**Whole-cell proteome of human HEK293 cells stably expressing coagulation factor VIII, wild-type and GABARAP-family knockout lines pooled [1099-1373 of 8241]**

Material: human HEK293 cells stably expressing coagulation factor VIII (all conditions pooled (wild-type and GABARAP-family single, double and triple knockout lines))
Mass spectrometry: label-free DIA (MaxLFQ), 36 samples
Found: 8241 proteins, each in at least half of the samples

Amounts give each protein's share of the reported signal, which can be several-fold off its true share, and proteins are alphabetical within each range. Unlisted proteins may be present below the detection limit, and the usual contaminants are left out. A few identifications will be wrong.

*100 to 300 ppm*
ABRACL, Costars family protein ABRACL [Q9P1F3]
ACACA, Acetyl-CoA carboxylase 1 [Q13085]
ACSS1, Acetyl-coenzyme A synthetase 2-like, mitochondrial [Q9NUB1]
ADAM12, Disintegrin and metalloproteinase domain-containing protein 12 [O43184]
ADD1, Alpha-adducin [P35611]
ADI1, Acireductone dioxygenase [Q9BV57]
AFG3L2, Mitochondrial inner membrane m-AAA protease component AFG3L2 [Q9Y4W6]
AGK, Acylglycerol kinase, mitochondrial [Q53H12]
AGL, Glycogen debranching enzyme [P35573]
AGPS, Alkyldihydroxyacetonephosphate synthase, peroxisomal [O00116]
ANXA1, Annexin A1 [P04083]
ANXA11, Annexin A11 [P50995]
AP2S1, AP-2 complex subunit sigma [P53680]
AP3D1, AP-3 complex subunit delta-1 [O14617]
APMAP, Adipocyte plasma membrane-associated protein [Q9HDC9]
APOO, MICOS complex subunit MIC26 [Q9BUR5]
ARF6, ADP-ribosylation factor 6 [P62330]
ARGLU1, Arginine and glutamate-rich protein 1 [Q9NWB6]
ARL1, ADP-ribosylation factor-like protein 1 [P40616]
ARL8B, ADP-ribosylation factor-like protein 8B [Q9NVJ2]
ARPC3, Actin-related protein 2/3 complex subunit 3 [O15145]
BLVRA, Biliverdin reductase A [P53004]
BLVRB, Flavin reductase (NADPH) [P30043]
BPNT1, 3'(2'),5'-bisphosphate nucleotidase 1 [O95861]
BRIX1, Ribosome biogenesis protein BRX1 homolog [Q8TDN6]
BZW1, eIF5-mimic protein 2 [Q7L1Q6]
CAPN1, Calpain-1 catalytic subunit [P07384]
CAPN2, Calpain-2 catalytic subunit [P17655]
CCDC51, Mitochondrial potassium channel [Q96ER9]
CD2AP, CD2-associated protein [Q9Y5K6]
CD2BP2, CD2 antigen cytoplasmic tail-binding protein 2 [O95400]
CDIPT, CDP-diacylglycerol--inositol 3-phosphatidyltransferase [O14735]
CDK4, Cyclin-dependent kinase 4 [P11802]
CDK7, Cyclin-dependent kinase 7 [P50613]
CERS2, Ceramide synthase 2 [Q96G23]
CHCHD2, Coiled-coil-helix-coiled-coil-helix domain-containing protein 2 [Q9Y6H1]
CHCHD3, MICOS complex subunit MIC19 [Q9NX63]
CHID1, Chitinase domain-containing protein 1 [Q9BWS9]
CHLSN, Protein cholesin [Q9BRJ6]
CHMP4B, Charged multivesicular body protein 4b [Q9H444]
CIRBP, Cold-inducible RNA-binding protein [Q14011]
CLIP1, CAP-Gly domain-containing linker protein 1 [P30622]
CLTB, Clathrin light chain B [P09497]
CLYBL, Citramalyl-CoA lyase, mitochondrial [Q8N0X4]
CMPK1, UMP-CMP kinase [P30085]
CNDP2, Cytosolic non-specific dipeptidase [Q96KP4]
COA3, Cytochrome c oxidase assembly factor 3 homolog, mitochondrial [Q9Y2R0]
COLGALT1, Procollagen galactosyltransferase 1 [Q8NBJ5]
COMT, Catechol O-methyltransferase [P21964]
COPG1, Coatomer subunit gamma-1 [Q9Y678]
COPS2, COP9 signalosome complex subunit 2 [P61201]
CORO1C, Coronin-1C [Q9ULV4]
COTL1, Coactosin-like protein [Q14019]
COX17, Cytochrome c oxidase copper chaperone [Q14061]
CPOX, Oxygen-dependent coproporphyrinogen-III oxidase, mitochondrial [P36551]
CRKL, Crk-like protein [P46109]
CSNK2A1, Casein kinase II subunit alpha [P68400]
CSNK2B, Casein kinase II subunit beta [P67870]
CSTF3, Cleavage stimulation factor subunit 3 [Q12996]
CYC1, Cytochrome c1, heme protein, mitochondrial [P08574]
CYRIB, CYFIP-related Rac1 interactor B [Q9NUQ9]
DAP3, Small ribosomal subunit protein mS29 [P51398]
DARS2, Aspartate--tRNA ligase, mitochondrial [Q6PI48]
DBNL, Drebrin-like protein [Q9UJU6]
DDI2, Protein DDI1 homolog 2 [Q5TDH0]
DDX23, Probable ATP-dependent RNA helicase DDX23 [Q9BUQ8]
DIAPH1, Protein diaphanous homolog 1 [O60610]
DLST, Dihydrolipoyllysine-residue succinyltransferase component of 2-oxoglutarate dehydrogenase complex, mitochondrial [P36957]
DNAAF5, Dynein axonemal assembly factor 5 [Q86Y56]
DNAJA1, DnaJ homolog subfamily A member 1 [P31689]
DPYSL3, Dihydropyrimidinase-related protein 3 [Q14195]
DTYMK, Thymidylate kinase [P23919]
EBNA1BP2, Probable rRNA-processing protein EBP2 [Q99848]
EHHADH, Peroxisomal bifunctional enzyme [Q08426]
EIF5, Eukaryotic translation initiation factor 5 [P55010]
ELOC, Elongin-C [Q15369]
ERO1A, ERO1-like protein alpha [Q96HE7]
ERP44, Endoplasmic reticulum resident protein 44 [Q9BS26]
ESYT1, Extended synaptotagmin-1 [Q9BSJ8]
EXOSC3, Exosome complex component RRP40 [Q9NQT5]
EXOSC6, Exosome complex component MTR3 [Q5RKV6]
FAM136A, Protein FAM136A [Q96C01]
FASTKD2, FAST kinase domain-containing protein 2, mitochondrial [Q9NYY8]
FIP1L1, Pre-mRNA 3'-end-processing factor FIP1 [Q6UN15]
FKBP10, Peptidyl-prolyl cis-trans isomerase FKBP10 [Q96AY3]
FKBP2, Peptidyl-prolyl cis-trans isomerase FKBP2 [P26885]
FKBP8, Peptidyl-prolyl cis-trans isomerase FKBP8 [Q14318]
FUBP3, Far upstream element-binding protein 3 [Q96I24]
GATAD2B, Transcriptional repressor p66-beta [Q8WXI9]
GCLM, Glutamate--cysteine ligase regulatory subunit [P48507]
GET3, ATPase GET3 [O43681]
GNA13, Guanine nucleotide-binding protein subunit alpha-13 [Q14344]
GNAS, Guanine nucleotide-binding protein G(s) subunit alpha isoforms short [P63092]
GNG5, Guanine nucleotide-binding protein G(I)/G(S)/G(O) subunit gamma-5 [P63218]
GNPDA1, Glucosamine-6-phosphate deaminase 1 [P46926]
GSPT2, Eukaryotic peptide chain release factor GTP-binding subunit ERF3B [Q8IYD1]
HDAC1, Histone deacetylase 1 [Q13547]
HEXA, Beta-hexosaminidase subunit alpha [P06865]
HEXB, Beta-hexosaminidase subunit beta [P07686]
HIRIP3, HIRA-interacting protein 3 [Q9BW71]
HNRNPH2, Heterogeneous nuclear ribonucleoprotein H2 [P55795]
HP1BP3, Heterochromatin protein 1-binding protein 3 [Q5SSJ5]
HSPA14, Heat shock 70 kDa protein 14 [Q0VDF9]
HTATSF1, 17S U2 SnRNP complex component HTATSF1 [O43719]
HUWE1, E3 ubiquitin-protein ligase HUWE1 [Q7Z6Z7]
IGF2BP2, Insulin-like growth factor 2 mRNA-binding protein 2 [Q9Y6M1]
ILKAP, Integrin-linked kinase-associated serine/threonine phosphatase 2C [Q9H0C8]
IQGAP1, Ras GTPase-activating-like protein IQGAP1 [P46940]
KARS1, Lysine--tRNA ligase [Q15046]
KDM3B, Lysine-specific demethylase 3B [Q7LBC6]
KIF1B, Kinesin-like protein KIF1B [O60333]
KIF2A, Kinesin-like protein KIF2A [O00139]
LAP3, Cytosol aminopeptidase [P28838]
LMAN1, Protein ERGIC-53 [P49257]
LMAN2, Vesicular integral-membrane protein VIP36 [Q12907]
LUC7L3, Luc7-like protein 3 [O95232]
MAGED2, Melanoma-associated antigen D2 [Q9UNF1]
MAP2K1, Dual specificity mitogen-activated protein kinase kinase 1 [Q02750]
MDN1, Midasin [Q9NU22]
MESD, LRP chaperone MESD [Q14696]
MIX23, Protein MIX23 [Q4VC31]
MOB1B/MOB1A, MOB kinase activator 1B [Q7L9L4]
MRPL23, Large ribosomal subunit protein uL23m [Q16540]
MRPS26, Small ribosomal subunit protein mS26 [Q9BYN8]
MRRF, Ribosome-recycling factor, mitochondrial [Q96E11]
MRTO4, mRNA turnover protein 4 homolog [Q9UKD2]
MSH6, DNA mismatch repair protein Msh6 [P52701]
MTHFD1L, Monofunctional C1-tetrahydrofolate synthase, mitochondrial [Q6UB35]
MTOR, Serine/threonine-protein kinase mTOR [P42345]
MYCBP, c-Myc-binding protein [Q99417]
MYEF2, Myelin expression factor 2 [Q9P2K5]
NAE1, NEDD8-activating enzyme E1 regulatory subunit [Q13564]
NBN, Nibrin [O60934]
NCAPD2, Condensin complex subunit 1 [Q15021]
NCBP1, Nuclear cap-binding protein subunit 1 [Q09161]
NDUFA9, NADH dehydrogenase [ubiquinone] 1 alpha subcomplex subunit 9, mitochondrial [Q16795]
NDUFB11, NADH dehydrogenase [ubiquinone] 1 beta subcomplex subunit 11, mitochondrial [Q9NX14]
NDUFS1, NADH-ubiquinone oxidoreductase 75 kDa subunit, mitochondrial [P28331]
NDUFS8, NADH dehydrogenase [ubiquinone] iron-sulfur protein 8, mitochondrial [O00217]
NDUFV2, NADH dehydrogenase [ubiquinone] flavoprotein 2, mitochondrial [P19404]
NIPSNAP1, Protein NipSnap homolog 1 [Q9BPW8]
NMT1, Glycylpeptide N-tetradecanoyltransferase 1 [P30419]
NOB1, RNA-binding protein NOB1 [Q9ULX3]
NOMO1, BOS complex subunit NOMO1 [Q15155]
NOP10, H/ACA ribonucleoprotein complex subunit 3 [Q9NPE3]
NSDHL, Sterol-4-alpha-carboxylate 3-dehydrogenase, decarboxylating [Q15738]
NSF, Vesicle-fusing ATPase [P46459]
NUP107, Nuclear pore complex protein Nup107 [P57740]
NUP133, Nuclear pore complex protein Nup133 [Q8WUM0]
NUTF2, Nuclear transport factor 2 [P61970]
OCIAD1, OCIA domain-containing protein 1 [Q9NX40]
OSGEP, tRNA N6-adenosine threonylcarbamoyltransferase [Q9NPF4]
PDCD11, Protein RRP5 homolog [Q14690]
PDE12, 2',5'-phosphodiesterase 12 [Q6L8Q7]
PDS5A, Sister chromatid cohesion protein PDS5 homolog A [Q29RF7]
PEPD, Xaa-Pro dipeptidase [P12955]
PGM3, Phosphoacetylglucosamine mutase [O95394]
PHF6, PHD finger protein 6 [Q8IWS0]
PHPT1, 14 kDa phosphohistidine phosphatase [Q9NRX4]
PHYKPL, 5-phosphohydroxy-L-lysine phospho-lyase [Q8IUZ5]
PITHD1, PITH domain-containing protein 1 [Q9GZP4]
PLD3, 5'-3' exonuclease PLD3 [Q8IV08]
PLIN3, Perilipin-3 [O60664]
PMPCB, Mitochondrial-processing peptidase subunit beta [O75439]
PNPO, Pyridoxine-5'-phosphate oxidase [Q9NVS9]
POLA1, DNA polymerase alpha catalytic subunit [P09884]
POR, NADPH--cytochrome P450 reductase [P16435]
PPID, Peptidyl-prolyl cis-trans isomerase D [Q08752]
PPIL1, Peptidyl-prolyl cis-trans isomerase-like 1 [Q9Y3C6]
PPIL4, Peptidyl-prolyl cis-trans isomerase-like 4 [Q8WUA2]
PPP1CC, Serine/threonine-protein phosphatase PP1-gamma catalytic subunit [P36873]
PREP, Prolyl endopeptidase [P48147]
PRKAG1, 5'-AMP-activated protein kinase subunit gamma-1 [P54619]
PRKAR1A, cAMP-dependent protein kinase type I-alpha regulatory subunit [P10644]
PRPF40A, Pre-mRNA-processing factor 40 homolog A [O75400]
PSAP, Prosaposin [P07602]
PSME1, Proteasome activator complex subunit 1 [Q06323]
PSMG1, Proteasome assembly chaperone 1 [O95456]
PSPH, Phosphoserine phosphatase [P78330]
PTPA, Serine/threonine-protein phosphatase 2A activator [Q15257]
RAB13, Ras-related protein Rab-13 [P51153]
RAB1B, Ras-related protein Rab-1B [Q9H0U4]
RABL6, Rab-like protein 6 [Q3YEC7]
RAD50, DNA repair protein RAD50 [Q92878]
RBM12, RNA-binding protein 12 [Q9NTZ6]
RBM25, RNA-binding protein 25 [P49756]
RCN2, Reticulocalbin-2 [Q14257]
RFC3, Replication factor C subunit 3 [P40938]
RFC4, Replication factor C subunit 4 [P35249]
RIF1, Telomere-associated protein RIF1 [Q5UIP0]
RO60, RNA-binding protein RO60 [P10155]
ROMO1, Reactive oxygen species modulator 1 [P60602]
RRP1B, Ribosomal RNA processing protein 1 homolog B [Q14684]
RTN4, Reticulon-4 [Q9NQC3]
S100A10, Protein S100-A10 [P60903]
SACM1L, Phosphatidylinositol-3-phosphatase SAC1 [Q9NTJ5]
SAR1B, Small COPII coat GTPase SAR1B [Q9Y6B6]
SEC23A, Protein transport protein Sec23A [Q15436]
SEC23IP, SEC23-interacting protein [Q9Y6Y8]
SEPTIN9, Septin-9 [Q9UHD8]
SERPINB6, Serpin B6 [P35237]
SF3B4, Splicing factor 3B subunit 4 [Q15427]
SGTA, Small glutamine-rich tetratricopeptide repeat-containing protein alpha [O43765]
SH3GL1, Endophilin-A2 [Q99961]
SH3GLB1, Endophilin-B1 [Q9Y371]
SLC25A13, Electrogenic aspartate/glutamate antiporter SLC25A13, mitochondrial [Q9UJS0]
SLC25A24, Mitochondrial adenyl nucleotide antiporter SLC25A24 [Q6NUK1]
SLK, STE20-like serine/threonine-protein kinase [Q9H2G2]
SMARCA5, SWI/SNF-related matrix-associated actin-dependent regulator of chromatin subfamily A member 5 [O60264]
SMARCB1, SWI/SNF-related matrix-associated actin-dependent regulator of chromatin subfamily B member 1 [Q12824]
SMC2, Structural maintenance of chromosomes protein 2 [O95347]
SMU1, WD40 repeat-containing protein SMU1 [Q2TAY7]
SNRPB2, U2 small nuclear ribonucleoprotein B'' [P08579]
SNU13, NHP2-like protein 1 [P55769]
SNX2, Sorting nexin-2 [O60749]
SPAG9, C-Jun-amino-terminal kinase-interacting protein 4 [O60271]
SREK1, Splicing regulatory glutamine/lysine-rich protein 1 [Q8WXA9]
SRP68, Signal recognition particle subunit SRP68 [Q9UHB9]
SRP72, Signal recognition particle subunit SRP72 [O76094]
SRPRB, Signal recognition particle receptor subunit beta [Q9Y5M8]
SRRT, Serrate RNA effector molecule homolog [Q9BXP5]
STX12, Syntaxin-12 [Q86Y82]
SUCLG1, Succinate--CoA ligase [ADP/GDP-forming] subunit alpha, mitochondrial [P53597]
SUGP2, SURP and G-patch domain-containing protein 2 [Q8IX01]
TBCB, Tubulin-folding cofactor B [Q99426]
THOC5, THO complex subunit 5 [Q13769]
TIMM44, Mitochondrial import inner membrane translocase subunit TIM44 [O43615]
TMED10, Transmembrane emp24 domain-containing protein 10 [P49755]
TMEM33, Transmembrane protein 33 [P57088]
TOMM5, Mitochondrial import receptor subunit TOM5 homolog [Q8N4H5]
TOMM70, Mitochondrial import receptor subunit TOM70 [O94826]
TOP1, DNA topoisomerase 1 [P11387]
TPP2, Tripeptidyl-peptidase 2 [P29144]
TPR, Nucleoprotein TPR [P12270]
TRIP13, Pachytene checkpoint protein 2 homolog [Q15645]
TRMT112, Multifunctional methyltransferase subunit TRM112-like protein [Q9UI30]
TTC1, Tetratricopeptide repeat protein 1 [Q99614]
TXLNA, Alpha-taxilin [P40222]
TXNDC5, Thioredoxin domain-containing protein 5 [Q8NBS9]
TYMS, Thymidylate synthase [P04818]
U2SURP, U2 snRNP-associated SURP motif-containing protein [O15042]
UBA6, Ubiquitin-like modifier-activating enzyme 6 [A0AVT1]
UBE2C, Ubiquitin-conjugating enzyme E2 C [O00762]
UBE2S, Ubiquitin-conjugating enzyme E2 S [Q16763]
UBE2V2, Ubiquitin-conjugating enzyme E2 variant 2 [Q15819]
UBR1, E3 ubiquitin-protein ligase UBR1 [Q8IWV7]
UGDH, UDP-glucose 6-dehydrogenase [O60701]
UGGT1, UDP-glucose:glycoprotein glucosyltransferase 1 [Q9NYU2]
UQCRC1, Cytochrome b-c1 complex subunit 1, mitochondrial [P31930]
USO1, General vesicular transport factor p115 [O60763]
USP10, Ubiquitin carboxyl-terminal hydrolase 10 [Q14694]
USP14, Ubiquitin carboxyl-terminal hydrolase 14 [P54578]
USP9X, Ubiquitin carboxyl-terminal hydrolase 9X [Q93008]
VPS11, Vacuolar protein sorting-associated protein 11 homolog [Q9H270]
VPS4B, Vacuolar protein sorting-associated protein 4B [O75351]
WDR18, WD repeat-containing protein 18 [Q9BV38]
YTHDF2, YTH domain-containing family protein 2 [Q9Y5A9]
ZCCHC8, Zinc finger CCHC domain-containing protein 8 [Q6NZY4]
ZMPSTE24, CAAX prenyl protease 1 homolog [O75844]

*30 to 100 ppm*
ACTN1, Alpha-actinin-1 [P12814]
AP2A1, AP-2 complex subunit alpha-1 [O95782]
DPF2, Zinc finger protein ubi-d4 [Q92785]
GLRX5, Glutaredoxin-related protein 5, mitochondrial [Q86SX6]
GPS1, COP9 signalosome complex subunit 1 [Q13098]
HNRNPUL1, Heterogeneous nuclear ribonucleoprotein U-like protein 1 [Q9BUJ2]
HSDL2, Hydroxysteroid dehydrogenase-like protein 2 [Q6YN16]
MARCKSL1, MARCKS-related protein [P49006]
NDUFS5, NADH dehydrogenase [ubiquinone] iron-sulfur protein 5 [O43920]
NOC3L, Nucleolar complex protein 3 homolog [Q8WTT2]
NSFL1C, NSFL1 cofactor p47 [Q9UNZ2]
PNPT1, Polyribonucleotide nucleotidyltransferase 1, mitochondrial [Q8TCS8]
RBM17, Splicing factor 45 [Q96I25]
SAFB, Scaffold attachment factor B1 [Q15424]
TOMM34, Mitochondrial import receptor subunit TOM34 [Q15785]
UBL5, Ubiquitin-like protein 5 [Q9BZL1]